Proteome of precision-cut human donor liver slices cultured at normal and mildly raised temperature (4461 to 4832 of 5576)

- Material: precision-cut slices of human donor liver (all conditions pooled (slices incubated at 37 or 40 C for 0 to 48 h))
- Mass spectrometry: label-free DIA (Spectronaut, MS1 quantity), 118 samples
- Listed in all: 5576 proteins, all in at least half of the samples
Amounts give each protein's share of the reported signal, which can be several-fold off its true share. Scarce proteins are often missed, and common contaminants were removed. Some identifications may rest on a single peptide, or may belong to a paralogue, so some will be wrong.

gene	accession	name	amount (ppm)	detected_in
ADA2	Q9NZK5	Adenosine deaminase 2	6.2	110/118
LPCAT2	Q7L5N7	Lysophosphatidylcholine acyltransferase 2	6.2	118/118
UBR2	Q8IWV8	E3 ubiquitin-protein ligase UBR2	6.2	118/118
PLIN4	Q96Q06	Perilipin-4	6.2	109/118
C1orf141	Q5JVX7	Uncharacterized protein C1orf141	6.1	97/118
TTYH3	Q9C0H2	Protein tweety homolog 3	6.1	112/118
RNASE4	P34096	Ribonuclease 4	6.1	113/118
PDCD11	Q14690	Protein RRP5 homolog	6.1	118/118
CFAP20	Q9Y6A4	Cilia- and flagella-associated protein 20	6.1	113/118
CDK9	P50750	Cyclin-dependent kinase 9	6.1	118/118
ENAH	Q8N8S7	Protein enabled homolog	6.1	118/118
SLC1A5	Q15758	Neutral amino acid transporter B(0)	6.1	117/118
SMIM11	P58511	Small integral membrane protein 11	6.1	117/118
RALGAPB	Q86X10	Ral GTPase-activating protein subunit beta	6.1	118/118
ASH2L	Q9UBL3	Set1/Ash2 histone methyltransferase complex subunit ASH2	6.1	100/118
TSPAN15	O95858	Tetraspanin-15	6.1	118/118
FICD	Q9BVA6	Protein adenylyltransferase FICD	6.1	96/118
MET	P08581	Hepatocyte growth factor receptor	6.1	118/118
SHC1	P29353	SHC-transforming protein 1	6.1	117/118
ADCK5	Q3MIX3	Uncharacterized aarF domain-containing protein kinase 5	6	118/118
TBCD	Q9BTW9	Tubulin-specific chaperone D	6	118/118
WARS2	Q9UGM6	Tryptophan--tRNA ligase, mitochondrial	6	108/118
FCGR3B/FCGR3A	O75015	Low affinity immunoglobulin gamma Fc region receptor III-B	6	92/118
HIP1	O00291	Huntingtin-interacting protein 1	6	118/118
STXBP1	P61764	Syntaxin-binding protein 1	6	116/118
SLC44A2	Q8IWA5	Choline transporter-like protein 2	6	118/118
SRXN1	Q9BYN0	Sulfiredoxin-1	6	108/118
ABCA1	O95477	Phospholipid-transporting ATPase ABCA1	6	118/118
CRADD	P78560	Death domain-containing protein CRADD	6	108/118
UQCC3	Q6UW78	Ubiquinol-cytochrome-c reductase complex assembly factor 3	6	101/118
ARIH2	O95376	E3 ubiquitin-protein ligase ARIH2	6	118/118
NPRL2	Q8WTW4	GATOR1 complex protein NPRL2	6	118/118
SLC47A1	Q96FL8	Multidrug and toxin extrusion protein 1	6	118/118
PRPF38B	Q5VTL8	Pre-mRNA-splicing factor 38B	6	105/118
TMEM209	Q96SK2	Transmembrane protein 209	6	111/118
THOC1	Q96FV9	THO complex subunit 1	6	116/118
RCN2	Q14257	Reticulocalbin-2	6	110/118
SLC17A2	O00624	Sodium-dependent phosphate transport protein 3	5.9	98/118
HYCC2	Q8IXS8	Hyccin 2	5.9	75/118
ABCG5	Q9H222	ATP-binding cassette sub-family G member 5	5.9	113/118
C7	P10643	Complement component C7	5.9	118/118
COG5	Q9UP83	Conserved oligomeric Golgi complex subunit 5	5.9	118/118
LLGL1	Q15334	Lethal(2) giant larvae protein homolog 1	5.9	114/118
FAM171A1	Q5VUB5	Protein FAM171A1	5.9	86/118
USP12	O75317	Ubiquitin carboxyl-terminal hydrolase 12	5.9	114/118
TMEM175	Q9BSA9	Endosomal/lysosomal proton channel TMEM175	5.9	118/118
THEMIS2	Q5TEJ8	Protein THEMIS2	5.9	118/118
BAG3	O95817	BAG family molecular chaperone regulator 3	5.9	114/118
RAD23A	P54725	UV excision repair protein RAD23 homolog A	5.9	118/118
PEX10	O60683	Peroxisome biogenesis factor 10	5.9	118/118
MMP24OS	A0A0U1RRL7	Protein MMP24OS	5.9	118/118
SDCBP	O00560	Syntenin-1	5.9	114/118
NCKIPSD	Q9NZQ3	NCK-interacting protein with SH3 domain	5.9	118/118
CD274	Q9NZQ7	Programmed cell death 1 ligand 1	5.9	74/118
ARID1A	O14497	AT-rich interactive domain-containing protein 1A	5.8	107/118
RTP3	Q9BQQ7	Receptor-transporting protein 3	5.8	117/118
TBC1D13	Q9NVG8	TBC1 domain family member 13	5.8	118/118
MMP9	P14780	Matrix metalloproteinase-9	5.8	118/118
IRX4	P78413	Iroquois-class homeodomain protein IRX-4	5.8	67/118
NOL11	Q9H8H0	Nucleolar protein 11	5.8	108/118
SMARCE1	Q969G3	SWI/SNF-related matrix-associated actin-dependent regulator of chromatin subfamily E member 1	5.8	118/118
UBQLN1	Q9UMX0	Ubiquilin-1	5.8	99/118
ZBTB20	Q9HC78	Zinc finger and BTB domain-containing protein 20	5.8	117/118
CNIH1	O95406	Protein cornichon homolog 1	5.8	109/118
METTL1	Q9UBP6	tRNA (guanine-N(7)-)-methyltransferase	5.8	115/118
QRSL1	Q9H0R6	Glutamyl-tRNA(Gln) amidotransferase subunit A, mitochondrial	5.8	102/118
NGEF	Q8N5V2	Ephexin-1	5.8	118/118
PLD1	Q13393	Phospholipase D1	5.8	118/118
SLC37A2	Q8TED4	Glucose-6-phosphate exchanger SLC37A2	5.8	110/118
RNF170	Q96K19	E3 ubiquitin-protein ligase RNF170	5.7	118/118
MAGI1	Q96QZ7	Membrane-associated guanylate kinase, WW and PDZ domain-containing protein 1	5.7	118/118
NSUN6	Q8TEA1	tRNA (cytosine(72)-C(5))-methyltransferase NSUN6	5.7	118/118
RANBP10	Q6VN20	Ran-binding protein 10	5.7	100/118
TPK1	Q9H3S4	Thiamine pyrophosphokinase 1	5.7	91/118
RELCH	Q9P260	RAB11-binding protein RELCH	5.7	118/118
CD180	Q99467	CD180 antigen	5.7	118/118
TBC1D4	O60343	TBC1 domain family member 4	5.7	116/118
INTS4	Q96HW7	Integrator complex subunit 4	5.7	114/118
PIGG	Q5H8A4	GPI ethanolamine phosphate transferase 2, catalytic subunit	5.7	113/118
TOP3A	Q13472	DNA topoisomerase 3-alpha	5.7	111/118
COL12A1	Q99715	Collagen alpha-1(XII) chain	5.7	118/118
PTGS1	P23219	Prostaglandin G/H synthase 1	5.7	117/118
HLA-E	P13747	HLA class I histocompatibility antigen, alpha chain E	5.7	97/118
ECM1	Q16610	Extracellular matrix protein 1	5.7	115/118
MSH2	P43246	DNA mismatch repair protein Msh2	5.6	118/118
SMAD3	P84022	Mothers against decapentaplegic homolog 3	5.6	115/118
ERCC4	Q92889	DNA repair endonuclease XPF	5.6	113/118
LRRC8A	Q8IWT6	Volume-regulated anion channel subunit LRRC8A	5.6	118/118
PPP6R1	Q9UPN7	Serine/threonine-protein phosphatase 6 regulatory subunit 1	5.6	118/118
OVCA2	Q8WZ82	Esterase OVCA2	5.6	118/118
AP1G2	O75843	AP-1 complex subunit gamma-like 2	5.6	115/118
PUDP	Q08623	Pseudouridine-5'-phosphatase	5.6	118/118
TRMT2A	Q8IZ69	tRNA (uracil-5-)-methyltransferase homolog A	5.6	118/118
LARP4	Q71RC2	La-related protein 4	5.6	118/118
CCDC124	Q96CT7	Coiled-coil domain-containing protein 124	5.6	107/118
FAM174A	Q8TBP5	Membrane protein FAM174A	5.6	111/118
MAPKAPK2	P49137	MAP kinase-activated protein kinase 2	5.6	118/118
USP3	Q9Y6I4	Ubiquitin carboxyl-terminal hydrolase 3	5.6	104/118
TMEM272	A0A1B0GTI8	Transmembrane protein 272	5.6	62/118
DICER1	Q9UPY3	Endoribonuclease Dicer	5.6	118/118
CPN1	P15169	Carboxypeptidase N catalytic chain	5.6	104/118
ERCC3	P19447	General transcription and DNA repair factor IIH helicase/translocase subunit XPB	5.6	117/118
WASHC2C	Q9Y4E1	WASH complex subunit 2C	5.6	100/118
PRORP	O15091	Mitochondrial ribonuclease P catalytic subunit	5.6	118/118
KRR1	Q13601	KRR1 small subunit processome component homolog	5.5	117/118
ZCCHC8	Q6NZY4	Zinc finger CCHC domain-containing protein 8	5.5	117/118
HEBP2	Q9Y5Z4	Heme-binding protein 2	5.5	118/118
HSP90AA4P	Q58FG1	Putative heat shock protein HSP 90-alpha A4	5.5	118/118
NISCH	Q9Y2I1	Nischarin	5.5	116/118
TPT1L	Q56UQ5	TPT1-like protein	5.5	80/118
ITPK1	Q13572	Inositol-tetrakisphosphate 1-kinase	5.5	116/118
HOOK3	Q86VS8	Protein Hook homolog 3	5.5	118/118
RHPN2	Q8IUC4	Rhophilin-2	5.5	116/118
EGFL7	Q9UHF1	Epidermal growth factor-like protein 7	5.5	103/118
PPFIBP1	Q86W92	Liprin-beta-1	5.5	114/118
HPF1	Q9NWY4	Histone PARylation factor 1	5.5	117/118
FBXL8	Q96CD0	F-box/LRR-repeat protein 8	5.5	117/118
ANGPTL3	Q9Y5C1	Angiopoietin-related protein 3	5.5	111/118
DHX36	Q9H2U1	ATP-dependent DNA/RNA helicase DHX36	5.5	115/118
NRG2	O14511	Pro-neuregulin-2, membrane-bound isoform	5.5	97/118
MAP4K4	O95819	Mitogen-activated protein kinase kinase kinase kinase 4	5.5	118/118
UBFD1	O14562	Ubiquitin domain-containing protein UBFD1	5.5	118/118
AKAP13	Q12802	A-kinase anchor protein 13	5.5	115/118
RBPMS	Q93062	RNA-binding protein with multiple splicing	5.5	118/118
PAWR	Q96IZ0	PRKC apoptosis WT1 regulator protein	5.5	118/118
MCM4	P33991	DNA replication licensing factor MCM4	5.5	111/118
RABEP1	Q15276	Rab GTPase-binding effector protein 1	5.4	118/118
PIGX	Q8TBF5	GPI alpha-1,4-mannosyltransferase I, stabilizing subunit	5.4	114/118
PPP2R1B	P30154	Serine/threonine-protein phosphatase 2A 65 kDa regulatory subunit A beta isoform	5.4	118/118
NOP9	Q86U38	Nucleolar protein 9	5.4	116/118
EEPD1	Q7L9B9	Endonuclease/exonuclease/phosphatase family domain-containing protein 1	5.4	112/118
HFE	Q30201	Hereditary hemochromatosis protein	5.4	113/118
XPC	Q01831	DNA repair protein complementing XP-C cells	5.4	118/118
INO80	Q9ULG1	Chromatin-remodeling ATPase INO80	5.4	75/118
MOCS3	O95396	Adenylyltransferase and sulfurtransferase MOCS3	5.4	118/118
CYRIA	Q9H0Q0	CYFIP-related Rac1 interactor A	5.4	100/118
CSTF1	Q05048	Cleavage stimulation factor subunit 1	5.4	118/118
XPO5	Q9HAV4	Exportin-5	5.4	118/118
CYP2U1	Q7Z449	Cytochrome P450 2U1	5.4	117/118
RNF130	Q86XS8	E3 ubiquitin-protein ligase RNF130	5.4	117/118
MFSD8	Q8NHS3	Major facilitator superfamily domain-containing protein 8	5.4	97/118
GLTP	Q9NZD2	Glycolipid transfer protein	5.4	118/118
RALGAPA2	Q2PPJ7	Ral GTPase-activating protein subunit alpha-2	5.4	117/118
EPB41L4B	Q9H329	Band 4.1-like protein 4B	5.4	110/118
SIRPA	P78324	Tyrosine-protein phosphatase non-receptor type substrate 1	5.4	103/118
FHL2	Q14192	Four and a half LIM domains protein 2	5.4	118/118
DHX8	Q14562	ATP-dependent RNA helicase DHX8	5.3	118/118
MRPS18C	Q9Y3D5	Small ribosomal subunit protein bS18m	5.3	115/118
SERINC3	Q13530	Serine incorporator 3	5.3	117/118
LIG3	P49916	DNA ligase 3	5.3	118/118
TLR2	O60603	Toll-like receptor 2	5.3	104/118
PTPRK	Q15262	Receptor-type tyrosine-protein phosphatase kappa	5.3	118/118
BPI	P17213	Bactericidal permeability-increasing protein	5.3	95/118
NPL	Q9BXD5	N-acetylneuraminate lyase	5.3	118/118
APOBEC3F	Q8IUX4	DNA dC->dU-editing enzyme APOBEC-3F	5.3	117/118
RAB23	Q9ULC3	Ras-related protein Rab-23	5.3	115/118
GRK2	P25098	Beta-adrenergic receptor kinase 1	5.3	116/118
FAM91A1	Q658Y4	Protein FAM91A1	5.3	118/118
PI4K2B	Q8TCG2	Phosphatidylinositol 4-kinase type 2-beta	5.3	118/118
PIK3C2B	O00750	Phosphatidylinositol 4-phosphate 3-kinase C2 domain-containing subunit beta	5.3	116/118
PGGHG	Q32M88	Protein-glucosylgalactosylhydroxylysine glucosidase	5.3	105/118
AAK1	Q2M2I8	AP2-associated protein kinase 1	5.3	118/118
TAMM41	Q96BW9	Phosphatidate cytidylyltransferase, mitochondrial	5.2	118/118
CHD9	Q3L8U1	Chromodomain-helicase-DNA-binding protein 9	5.2	81/118
FBXO2	Q9UK22	F-box only protein 2	5.2	84/118
TRIP12	Q14669	E3 ubiquitin-protein ligase TRIP12	5.2	118/118
COPS8	Q99627	COP9 signalosome complex subunit 8	5.2	113/118
DPH5	Q9H2P9	Diphthine methyl ester synthase	5.2	102/118
NAPEPLD	Q6IQ20	N-acyl-phosphatidylethanolamine-hydrolyzing phospholipase D	5.2	91/118
PALS1	Q8N3R9	Protein PALS1	5.2	118/118
PLEKHA1	Q9HB21	Pleckstrin homology domain-containing family A member 1	5.2	116/118
MRPL53	Q96EL3	Large ribosomal subunit protein mL53	5.2	118/118
BOD1	Q96IK1	Biorientation of chromosomes in cell division protein 1	5.2	104/118
AKAP1	Q92667	A-kinase anchor protein 1, mitochondrial	5.2	118/118
VPS11	Q9H270	Vacuolar protein sorting-associated protein 11 homolog	5.2	118/118
SDCBP2	Q9H190	Syntenin-2	5.2	68/118
NADK	O95544	NAD kinase	5.2	118/118
GRWD1	Q9BQ67	Glutamate-rich WD repeat-containing protein 1	5.2	118/118
ARHGEF40	Q8TER5	Rho guanine nucleotide exchange factor 40	5.2	118/118
TFIP11	Q9UBB9	Tuftelin-interacting protein 11	5.2	118/118
MSTO1	Q9BUK6	Protein misato homolog 1	5.2	112/118
PAN2	Q504Q3	PAN2-PAN3 deadenylation complex catalytic subunit PAN2	5.2	115/118
NUP188	Q5SRE5	Nucleoporin NUP188	5.2	118/118
CRLF3	Q8IUI8	Cytokine receptor-like factor 3	5.2	118/118
GCC2	Q8IWJ2	GRIP and coiled-coil domain-containing protein 2	5.2	118/118
TBL3	Q12788	Transducin beta-like protein 3	5.2	118/118
PIK3C2A	O00443	Phosphatidylinositol 4-phosphate 3-kinase C2 domain-containing subunit alpha	5.1	118/118
RNASE3	P12724	Eosinophil cationic protein	5.1	71/118
NUP85	Q9BW27	Nuclear pore complex protein Nup85	5.1	118/118
TIMM10B	Q9Y5J6	Mitochondrial import inner membrane translocase subunit Tim10 B	5.1	118/118
IREB2	P48200	Iron-responsive element-binding protein 2	5.1	114/118
STK38	Q15208	Serine/threonine-protein kinase 38	5.1	116/118
NCF2	P19878	Neutrophil cytosol factor 2	5.1	107/118
PDE3B	Q13370	cGMP-inhibited 3',5'-cyclic phosphodiesterase 3B	5.1	118/118
CNBP	P62633	CCHC-type zinc finger nucleic acid binding protein	5.1	103/118
GBP5	Q96PP8	Guanylate-binding protein 5	5.1	115/118
RRP9	O43818	U3 small nucleolar RNA-interacting protein 2	5.1	111/118
KDM1A	O60341	Lysine-specific histone demethylase 1A	5.1	118/118
CCDC88C	Q9P219	Protein Daple	5.1	116/118
SPHK2	Q9NRA0	Sphingosine kinase 2	5.1	118/118
PXK	Q7Z7A4	PX domain-containing protein kinase-like protein	5.1	101/118
RUFY3	Q7L099	Protein RUFY3	5	69/118
LILRB2	Q8N423	Leukocyte immunoglobulin-like receptor subfamily B member 2	5	116/118
STRIP1	Q5VSL9	Striatin-interacting protein 1	5	112/118
IGHV4-61/IGHV4-39/IGHV4-59/…	A0A0C4DH41	Immunoglobulin heavy variable 4-61	5	73/118
PUM2	Q8TB72	Pumilio homolog 2	5	118/118
CDC23	Q9UJX2	Cell division cycle protein 23 homolog	5	117/118
FAM8A1	Q9UBU6	Protein FAM8A1	5	118/118
SNX24	Q9Y343	Sorting nexin-24	5	117/118
PEX26	Q7Z412	Peroxisome assembly protein 26	5	118/118
CALM1/CALM2/CALM3	P0DP23	Calmodulin-1	5	116/118
STARD4	Q96DR4	StAR-related lipid transfer protein 4	5	104/118
TRIP4	Q15650	Activating signal cointegrator 1	5	116/118
MSRB2	Q9Y3D2	Methionine-R-sulfoxide reductase B2, mitochondrial	4.9	103/118
PKN1	Q16512	Serine/threonine-protein kinase N1	4.9	118/118
RALBP1	Q15311	RalA-binding protein 1	4.9	118/118
ANAPC7	Q9UJX3	Anaphase-promoting complex subunit 7	4.9	115/118
OLFML1	Q6UWY5	Olfactomedin-like protein 1	4.9	99/118
TTC24	A2A3L6	Tetratricopeptide repeat protein 24	4.9	114/118
RBM15	Q96T37	RNA-binding protein 15	4.9	118/118
DOCK2	Q92608	Dedicator of cytokinesis protein 2	4.9	118/118
DENND11	A4D1U4	DENN domain-containing protein 11	4.9	118/118
PDLIM7	Q9NR12	PDZ and LIM domain protein 7	4.9	118/118
CHMP2B	Q9UQN3	Charged multivesicular body protein 2b	4.9	116/118
RFFL	Q8WZ73	E3 ubiquitin-protein ligase rififylin	4.9	117/118
UACA	Q9BZF9	Uveal autoantigen with coiled-coil domains and ankyrin repeats	4.8	118/118
CARNMT1	Q8N4J0	Carnosine N-methyltransferase	4.8	103/118
RND1	Q92730	Rho-related GTP-binding protein Rho6	4.8	84/118
H1-1	Q02539	Histone H1.1	4.8	100/118
GLE1	Q53GS7	mRNA export factor GLE1	4.8	118/118
ANKRD17	O75179	Ankyrin repeat domain-containing protein 17	4.8	110/118
SUPT4H1	P63272	Transcription elongation factor SPT4	4.8	74/118
GFM2	Q969S9	Ribosome-releasing factor 2, mitochondrial	4.8	114/118
GUCY1B1	Q02153	Guanylate cyclase soluble subunit beta-1	4.8	117/118
NRBP2	Q9NSY0	Nuclear receptor-binding protein 2	4.8	117/118
TOE1	Q96GM8	Target of EGR1 protein 1	4.8	118/118
PRUNE1	Q86TP1	Exopolyphosphatase PRUNE1	4.8	118/118
EVL	Q9UI08	Ena/VASP-like protein	4.8	117/118
NEMF	O60524	Ribosome quality control complex subunit NEMF	4.8	113/118
TMEM126B	Q8IUX1	Complex I assembly factor TMEM126B, mitochondrial	4.8	114/118
NUP62	P37198	Nuclear pore glycoprotein p62	4.7	118/118
EXOC6B	Q9Y2D4	Exocyst complex component 6B	4.7	118/118
RILP	Q96NA2	Rab-interacting lysosomal protein	4.7	114/118
LRCH3	Q96II8	DISP complex protein LRCH3	4.7	117/118
AGAP3	Q96P47	Arf-GAP with GTPase, ANK repeat and PH domain-containing protein 3	4.7	118/118
ACE	P12821	Angiotensin-converting enzyme	4.7	118/118
CCDC40	Q4G0X9	Coiled-coil domain-containing protein 40	4.7	88/118
ARMH3	Q5T2E6	Armadillo-like helical domain-containing protein 3	4.7	118/118
KIF21A	Q7Z4S6	Kinesin-like protein KIF21A	4.7	117/118
CLDN23	Q96B33	Claudin-23	4.7	113/118
RPTOR	Q8N122	Regulatory-associated protein of mTOR	4.7	118/118
TRIP11	Q15643	Thyroid receptor-interacting protein 11	4.7	118/118
CCNT1	O60563	Cyclin-T1	4.7	117/118
FHIP1B	Q8N612	FHF complex subunit HOOK-interacting protein 1B	4.7	117/118
CASP10	Q92851	Caspase-10	4.7	114/118
UBE2G2	P60604	Ubiquitin-conjugating enzyme E2 G2	4.7	117/118
PNKP	Q96T60	Bifunctional polynucleotide phosphatase/kinase	4.7	116/118
ZNF330	Q9Y3S2	Zinc finger protein 330	4.7	100/118
EIPR1	Q53HC9	EARP and GARP complex-interacting protein 1	4.7	118/118
ARHGEF2	Q92974	Rho guanine nucleotide exchange factor 2	4.7	118/118
CLCN3	P51790	H(+)/Cl(-) exchange transporter 3	4.6	112/118
AFTPH	Q6ULP2	Aftiphilin	4.6	81/118
EFL1	Q7Z2Z2	Elongation factor-like GTPase 1	4.6	105/118
PLTP	P55058	Phospholipid transfer protein	4.6	118/118
SORT1	Q99523	Sortilin	4.6	105/118
CTPS2	Q9NRF8	CTP synthase 2	4.6	118/118
GDPGP1	Q6ZNW5	GDP-D-glucose phosphorylase 1	4.6	110/118
MTFR1	Q15390	Mitochondrial fission regulator 1	4.6	116/118
MICU3	Q86XE3	Calcium uptake protein 3, mitochondrial	4.6	118/118
HDAC3	O15379	Histone deacetylase 3	4.6	115/118
UTP6	Q9NYH9	U3 small nucleolar RNA-associated protein 6 homolog	4.6	116/118
PYCR2	Q96C36	Pyrroline-5-carboxylate reductase 2	4.6	92/118
PPME1	Q9Y570	Protein phosphatase methylesterase 1	4.6	110/118
TRIM26	Q12899	Tripartite motif-containing protein 26	4.6	118/118
MAGED2	Q9UNF1	Melanoma-associated antigen D2	4.6	118/118
EPHB4	P54760	Ephrin type-B receptor 4	4.6	118/118
USP1	O94782	Ubiquitin carboxyl-terminal hydrolase 1	4.6	71/118
TRRAP	Q9Y4A5	Transformation/transcription domain-associated protein	4.6	118/118
BMP2K	Q9NSY1	BMP-2-inducible protein kinase	4.6	118/118
PRPF3	O43395	U4/U6 small nuclear ribonucleoprotein Prp3	4.6	118/118
LRATD2	Q96KN1	Protein LRATD2	4.6	114/118
SPG21	Q9NZD8	Maspardin	4.6	103/118
TBCEL	Q5QJ74	Tubulin-specific chaperone cofactor E-like protein	4.6	116/118
USP33	Q8TEY7	Ubiquitin carboxyl-terminal hydrolase 33	4.6	114/118
BAZ1B	Q9UIG0	Tyrosine-protein kinase BAZ1B	4.6	114/118
NUP107	P57740	Nuclear pore complex protein Nup107	4.6	118/118
GGPS1	O95749	Geranylgeranyl pyrophosphate synthase	4.6	109/118
CDK2	P24941	Cyclin-dependent kinase 2	4.5	111/118
FES	P07332	Tyrosine-protein kinase Fes/Fps	4.5	117/118
ZNF625	Q96I27	Zinc finger protein 625	4.5	93/118
PLSCR4	Q9NRQ2	Phospholipid scramblase 4	4.5	118/118
INTS2	Q9H0H0	Integrator complex subunit 2	4.5	118/118
ACP6	Q9NPH0	Lysophosphatidic acid phosphatase type 6	4.5	118/118
MTMR6	Q9Y217	Phosphatidylinositol-3,5-bisphosphate 3-phosphatase MTMR6	4.5	118/118
RPS6KA1	Q15418	Ribosomal protein S6 kinase alpha-1	4.5	118/118
PHF3	Q92576	PHD finger protein 3	4.5	118/118
PFKFB3	Q16875	6-phosphofructo-2-kinase/fructose-2,6-bisphosphatase 3	4.5	112/118
RLIG1	Q8N999	RNA ligase 1	4.5	114/118
IPO11	Q9UI26	Importin-11	4.5	118/118
BTAF1	O14981	TATA-binding protein-associated factor 172	4.5	114/118
RASA3	Q14644	Ras GTPase-activating protein 3	4.5	118/118
CLSTN1	O94985	Calsyntenin-1	4.5	75/118
ZNF622	Q969S3	Cytoplasmic 60S subunit biogenesis factor ZNF622	4.5	117/118
IFNA7/IFNA17	P01567	Interferon alpha-7	4.5	64/118
XRCC1	P18887	DNA repair protein XRCC1	4.5	98/118
RAF1	P04049	RAF proto-oncogene serine/threonine-protein kinase	4.5	118/118
GZMH	P20718	Granzyme H	4.5	77/118
SLC39A9	Q9NUM3	Zinc transporter ZIP9	4.5	99/118
MEST	Q5EB52	Mesoderm-specific transcript homolog protein	4.5	118/118
TMEM9	Q9P0T7	Proton-transporting V-type ATPase complex assembly regulator TMEM9	4.5	118/118
SSH3	Q8TE77	Protein phosphatase Slingshot homolog 3	4.5	117/118
SMN1	Q16637	Survival motor neuron protein	4.4	106/118
MT1B	P07438	Metallothionein-1B	4.4	90/118
HBG1/HBG2	P69891	Hemoglobin subunit gamma-1	4.4	66/118
TOR2A	Q5JU69	Torsin-2A	4.4	118/118
TXNRD3	Q86VQ6	Thioredoxin reductase 3	4.4	96/118
VIRMA	Q69YN4	Protein virilizer homolog	4.4	117/118
AHCYL2	Q96HN2	Adenosylhomocysteinase 3	4.4	115/118
XRCC4	Q13426	DNA repair protein XRCC4	4.4	118/118
SRC	P12931	Proto-oncogene tyrosine-protein kinase Src	4.4	118/118
CASP8	Q14790	Caspase-8	4.4	118/118
SLC30A10	Q6XR72	Calcium/manganese antiporter SLC30A10	4.4	115/118
MCMBP	Q9BTE3	Mini-chromosome maintenance complex-binding protein	4.4	118/118
SDC4	P31431	Syndecan-4	4.4	90/118
TERF2IP	Q9NYB0	Telomeric repeat-binding factor 2-interacting protein 1	4.4	117/118
MRPL55	Q7Z7F7	Large ribosomal subunit protein mL55	4.4	88/118
TRIM4	Q9C037	E3 ubiquitin-protein ligase TRIM4	4.4	118/118
RBBP5	Q15291	Retinoblastoma-binding protein 5	4.3	118/118
BYSL	Q13895	Bystin	4.3	118/118
ZC3H11A	O75152	Zinc finger CCCH domain-containing protein 11A	4.3	88/118
FURIN	P09958	Furin	4.3	118/118
RECK	O95980	Reversion-inducing cysteine-rich protein with Kazal motifs	4.3	115/118
EDEM1	Q92611	ER degradation-enhancing alpha-mannosidase-like protein 1	4.3	116/118
KLKB1	P03952	Plasma kallikrein	4.3	116/118
TM2D3	Q9BRN9	TM2 domain-containing protein 3	4.3	103/118
TAB1	Q15750	TGF-beta-activated kinase 1 and MAP3K7-binding protein 1	4.3	115/118
RABEPK	Q7Z6M1	Rab9 effector protein with kelch motifs	4.3	110/118
NGLY1	Q96IV0	Peptide-N(4)-(N-acetyl-beta-glucosaminyl)asparagine amidase	4.3	109/118
BABAM1	Q9NWV8	BRISC and BRCA1-A complex member 1	4.2	118/118
POP1	Q99575	Ribonucleases P/MRP protein subunit POP1	4.2	118/118
MPG	P29372	DNA-3-methyladenine glycosylase	4.2	114/118
ITGA2B	P08514	Integrin alpha-IIb	4.2	114/118
MTRR	Q9UBK8	Methionine synthase reductase	4.2	117/118
KIF1B	O60333	Kinesin-like protein KIF1B	4.2	118/118
TMEM18	Q96B42	Transmembrane protein 18	4.2	92/118
POLR3B	Q9NW08	DNA-directed RNA polymerase III subunit RPC2	4.2	82/118
IRF3	Q14653	Interferon regulatory factor 3	4.2	118/118
TUBGCP3	Q96CW5	Gamma-tubulin complex component 3	4.2	115/118
UBE2H	P62256	Ubiquitin-conjugating enzyme E2 H	4.2	114/118
NUP58	Q9BVL2	Nucleoporin p58/p45	4.2	103/118
PPAN	Q9NQ55	Suppressor of SWI4 1 homolog	4.2	80/118
VSIG4	Q9Y279	V-set and immunoglobulin domain-containing protein 4	4.2	118/118
MACO1	Q8N5G2	Macoilin	4.2	103/118
RBCK1	Q9BYM8	RanBP-type and C3HC4-type zinc finger-containing protein 1	4.2	118/118
S1PR1	P21453	Sphingosine 1-phosphate receptor 1	4.2	114/118
ZNF598	Q86UK7	E3 ubiquitin-protein ligase ZNF598	4.1	96/118
FBXW11	Q9UKB1	F-box/WD repeat-containing protein 11	4.1	118/118
YBX3	P16989	Y-box-binding protein 3	4.1	117/118
MPZL2	O60487	Myelin protein zero-like protein 2	4.1	63/118
BCAS3	Q9H6U6	BCAS3 microtubule associated cell migration factor	4.1	117/118
GZF1	Q9H116	GDNF-inducible zinc finger protein 1	4.1	95/118
CORO2A	Q92828	Coronin-2A	4.1	97/118
FAM210B	Q96KR6	Protein FAM210B, mitochondrial	4.1	113/118
CLGN	O14967	Calmegin	4.1	109/118
MYH8	P13535	Myosin-8	4.1	113/118
GSTA3	Q16772	Glutathione S-transferase A3	4.1	111/118
DDX60	Q8IY21	Probable ATP-dependent RNA helicase DDX60	4	104/118
UBR5	O95071	E3 ubiquitin-protein ligase UBR5	4	117/118
SLC7A8	Q9UHI5	Large neutral amino acids transporter small subunit 2	4	115/118
CPSF2	Q9P2I0	Cleavage and polyadenylation specificity factor subunit 2	4	118/118
PPP2R2D	Q66LE6	Serine/threonine-protein phosphatase 2A 55 kDa regulatory subunit B delta isoform	4	116/118
IL4I1	Q96RQ9	L-amino-acid oxidase	4	96/118